Title: A0A0D9SBE5 (Large ribosomal subunit protein uL3) in Chlorocebus sabaeus

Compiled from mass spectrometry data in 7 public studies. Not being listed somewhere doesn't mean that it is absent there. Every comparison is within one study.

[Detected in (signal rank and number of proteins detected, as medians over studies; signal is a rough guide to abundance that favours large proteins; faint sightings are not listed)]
- Vero E6 cells: rank 140 of 5100 (2 studies, 130 to 160)
- Vero E6 cells (Chlorocebus sabaeus with Severe acute respiratory syndrome coronavirus 2): rank 210 of 2900 (6 studies, 65 to 300)
- COS-7 cells: rank 410 of 7900 (1 study)